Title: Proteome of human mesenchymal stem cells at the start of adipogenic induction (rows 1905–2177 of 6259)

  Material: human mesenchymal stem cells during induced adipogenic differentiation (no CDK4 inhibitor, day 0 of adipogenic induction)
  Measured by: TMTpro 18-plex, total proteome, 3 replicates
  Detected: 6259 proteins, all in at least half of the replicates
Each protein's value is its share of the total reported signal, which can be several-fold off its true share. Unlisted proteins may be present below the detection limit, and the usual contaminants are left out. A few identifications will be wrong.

1905. PCMT1 — 130 ppm
1906. ENAH — 130 ppm
1907. KMT2C — 130 ppm
1908. MAPK7 — 130 ppm
1909. EGLN1 — 130 ppm
1910. BAX — 130 ppm
1911. CCDC80 — 130 ppm
1912. RTF2 — 130 ppm
1913. ISOC1 — 130 ppm
1914. XRN1 — 130 ppm
1915. RMDN3 — 130 ppm
1916. DSG2 — 130 ppm
1917. LRBA — 130 ppm
1918. MICU1 — 130 ppm
1919. ERLIN1 — 130 ppm
1920. MICALL1 — 130 ppm
1921. CPNE3 — 130 ppm
1922. LOX — 130 ppm
1923. SF3A2 — 130 ppm
1924. SUGP2 — 130 ppm
1925. RAB35 — 130 ppm
1926. PSMB5 — 130 ppm
1927. ABCA1 — 130 ppm
1928. MCM5 — 130 ppm
1929. SEC61A1 — 130 ppm
1930. WDR75 — 130 ppm
1931. SRI — 130 ppm
1932. FKBP1A — 130 ppm
1933. DECR1 — 130 ppm
1934. PPP6R3 — 130 ppm
1935. RBM10 — 130 ppm
1936. DDR2 — 130 ppm
1937. MFGE8 — 130 ppm
1938. GSPT2 — 130 ppm
1939. RNF40 — 130 ppm
1940. SSRP1 — 130 ppm
1941. PAAF1 — 130 ppm
1942. MRPL44 — 130 ppm
1943. DENR — 130 ppm
1944. CFL2 — 130 ppm
1945. STK3 — 130 ppm
1946. OTUB1 — 130 ppm
1947. NCDN — 130 ppm
1948. FAHD1 — 130 ppm
1949. MPHOSPH6 — 130 ppm
1950. NUMB — 130 ppm
1951. RABGGTA — 130 ppm
1952. TMTC3 — 130 ppm
1953. ORC3 — 130 ppm
1954. NIFK — 130 ppm
1955. CAB39 — 130 ppm
1956. TPX2 — 130 ppm
1957. BRAP — 130 ppm
1958. VAT1L — 130 ppm
1959. KNOP1 — 130 ppm
1960. HPRT1 — 130 ppm
1961. EMG1 — 130 ppm
1962. MARK2 — 130 ppm
1963. MTPAP — 130 ppm
1964. MAN1A1 — 130 ppm
1965. CENPF — 130 ppm
1966. PITPNB — 130 ppm
1967. PI4KA — 130 ppm
1968. WDFY3 — 130 ppm
1969. PDHB — 130 ppm
1970. CCDC137 — 130 ppm
1971. PLPBP — 130 ppm
1972. YARS2 — 130 ppm
1973. APOL1 — 130 ppm
1974. MAD1L1 — 130 ppm
1975. NUDCD1 — 130 ppm
1976. RRP15 — 130 ppm
1977. RINT1 — 130 ppm
1978. NCBP2 — 130 ppm
1979. BCAS2 — 130 ppm
1980. CYCS — 130 ppm
1981. PPA2 — 130 ppm
1982. RECK — 130 ppm
1983. JPT2 — 130 ppm
1984. ARFGEF2 — 130 ppm
1985. MAP2K1 — 130 ppm
1986. AIMP2 — 130 ppm
1987. TAOK3 — 130 ppm
1988. NDUFV1 — 130 ppm
1989. COPS7A — 130 ppm
1990. CAVIN3 — 130 ppm
1991. RPL35 — 130 ppm
1992. HACL1 — 130 ppm
1993. HARS2 — 130 ppm
1994. NUP43 — 130 ppm
1995. ACTR10 — 130 ppm
1996. CNOT9 — 130 ppm
1997. CDC27 — 130 ppm
1998. MAP3K20 — 130 ppm
1999. ARHGEF7 — 130 ppm
2000. ACP1 — 130 ppm
2001. PABPC1 — 130 ppm
2002. LYPLA1 — 130 ppm
2003. BOP1 — 130 ppm
2004. TFAM — 130 ppm
2005. IRF3 — 130 ppm
2006. TXNDC9 — 130 ppm
2007. PSPC1 — 130 ppm
2008. NID2 — 120 ppm
2009. ISY1 — 120 ppm
2010. CXCL5 — 120 ppm
2011. KRIT1 — 120 ppm
2012. TXNL1 — 120 ppm
2013. HLTF — 120 ppm
2014. UBE2L6 — 120 ppm
2015. WDR36 — 120 ppm
2016. ARFGAP2 — 120 ppm
2017. PCBP2 — 120 ppm
2018. TRIM16 — 120 ppm
2019. TEX10 — 120 ppm
2020. TNPO3 — 120 ppm
2021. PRPF31 — 120 ppm
2022. APMAP — 120 ppm
2023. VPS45 — 120 ppm
2024. OXR1 — 120 ppm
2025. TRAFD1 — 120 ppm
2026. POM121 — 120 ppm
2027. TRIR — 120 ppm
2028. ARHGEF17 — 120 ppm
2029. YTHDC2 — 120 ppm
2030. RAE1 — 120 ppm
2031. TMPO — 120 ppm
2032. GRSF1 — 120 ppm
2033. APAF1 — 120 ppm
2034. MEN1 — 120 ppm
2035. MPZL1 — 120 ppm
2036. TSG101 — 120 ppm
2037. NOP53 — 120 ppm
2038. ITPRID2 — 120 ppm
2039. UCHL5 — 120 ppm
2040. SETX — 120 ppm
2041. HMGCL — 120 ppm
2042. BAZ1A — 120 ppm
2043. TNRC18 — 120 ppm
2044. KIF1C — 120 ppm
2045. ZC3H12C — 120 ppm
2046. WDR33 — 120 ppm
2047. GSK3B — 120 ppm
2048. NRBP1 — 120 ppm
2049. ALDH2 — 120 ppm
2050. ARMT1 — 120 ppm
2051. ODR4 — 120 ppm
2052. QDPR — 120 ppm
2053. RDH13 — 120 ppm
2054. CPSF2 — 120 ppm
2055. CEP131 — 120 ppm
2056. MEPCE — 120 ppm
2057. ACAP2 — 120 ppm
2058. COL13A1 — 120 ppm
2059. DGKA — 120 ppm
2060. MCCC1 — 120 ppm
2061. ARPC1A — 120 ppm
2062. VPS13D — 120 ppm
2063. PRRC1 — 120 ppm
2064. TOMM5 — 120 ppm
2065. GK — 120 ppm
2066. REPS1 — 120 ppm
2067. FAS — 120 ppm
2068. DDX31 — 120 ppm
2069. ATP6V1D — 120 ppm
2070. MTMR9 — 120 ppm
2071. ZC3H14 — 120 ppm
2072. ASL — 120 ppm
2073. FAF2 — 120 ppm
2074. TRIM21 — 120 ppm
2075. CIT — 120 ppm
2076. RIPK1 — 120 ppm
2077. NCAPD2 — 120 ppm
2078. COG2 — 120 ppm
2079. PGP — 120 ppm
2080. CFH — 120 ppm
2081. ATP5PD — 120 ppm
2082. HTRA1 — 120 ppm
2083. KMT2D — 120 ppm
2084. CARS2 — 120 ppm
2085. COMMD4 — 120 ppm
2086. CLMP — 120 ppm
2087. ATG16L1 — 120 ppm
2088. APPL1 — 120 ppm
2089. PFDN6 — 120 ppm
2090. CD59 — 120 ppm
2091. TEX264 — 120 ppm
2092. ZC3H13 — 120 ppm
2093. RUNX2 — 120 ppm
2094. IRF2BP1 — 120 ppm
2095. RPL38 — 120 ppm
2096. PSMD10 — 120 ppm
2097. ZDHHC5 — 120 ppm
2098. TRIM27 — 120 ppm
2099. NOSIP — 120 ppm
2100. MIB1 — 120 ppm
2101. GNAS — 120 ppm
2102. MESD — 120 ppm
2103. LAMA1 — 120 ppm
2104. ARMC9 — 120 ppm
2105. RPS6KA3 — 120 ppm
2106. OTUD4 — 120 ppm
2107. USP40 — 120 ppm
2108. SERF2 — 120 ppm
2109. VPS28 — 120 ppm
2110. APRT — 120 ppm
2111. TYMP — 120 ppm
2112. ALYREF — 120 ppm
2113. GOLM2 — 120 ppm
2114. NCOA5 — 120 ppm
2115. SNTB2 — 120 ppm
2116. DIAPH2 — 120 ppm
2117. GTF2E2 — 120 ppm
2118. AK5 — 120 ppm
2119. MRPL3 — 120 ppm
2120. CCNK — 120 ppm
2121. USP15 — 120 ppm
2122. NDUFA9 — 120 ppm
2123. FAP — 120 ppm
2124. CEP97 — 120 ppm
2125. UQCRC1 — 120 ppm
2126. ECM1 — 120 ppm
2127. AARSD1 — 120 ppm
2128. ANGPTL2 — 120 ppm
2129. UBE2O — 120 ppm
2130. RBM17 — 120 ppm
2131. HTT — 120 ppm
2132. PLCB3 — 120 ppm
2133. MAPK14 — 120 ppm
2134. PUM3 — 120 ppm
2135. MSTO1 — 120 ppm
2136. LOXL4 — 120 ppm
2137. POFUT1 — 120 ppm
2138. ARHGEF10 — 120 ppm
2139. SORBS3 — 120 ppm
2140. MAGI3 — 120 ppm
2141. UBE2Z — 120 ppm
2142. CDC16 — 120 ppm
2143. GPX8 — 120 ppm
2144. RPAP3 — 120 ppm
2145. DDX41 — 120 ppm
2146. KIF3B — 120 ppm
2147. WDR35 — 120 ppm
2148. STAMBP — 120 ppm
2149. MXRA8 — 120 ppm
2150. NGLY1 — 120 ppm
2151. PSMB4 — 120 ppm
2152. SNX7 — 120 ppm
2153. IDI1 — 120 ppm
2154. TRNT1 — 120 ppm
2155. SEMA3C — 120 ppm
2156. TRMT1L — 120 ppm
2157. PTPRG — 120 ppm
2158. MAT2B — 120 ppm
2159. MYO10 — 120 ppm
2160. MAGT1 — 120 ppm
2161. TEX2 — 110 ppm
2162. SMU1 — 110 ppm
2163. MRPS15 — 110 ppm
2164. GDI1 — 110 ppm
2165. NEIL2 — 110 ppm
2166. RRM1 — 110 ppm
2167. BMP2K — 110 ppm
2168. TRIM32 — 110 ppm
2169. LIMD1 — 110 ppm
2170. PREPL — 110 ppm
2171. WASHC2A — 110 ppm
2172. ACAD11 — 110 ppm
2173. MLH1 — 110 ppm
2174. RBM33 — 110 ppm
2175. PPIL4 — 110 ppm
2176. SH3BP1 — 110 ppm
2177. TIMMDC1 — 110 ppm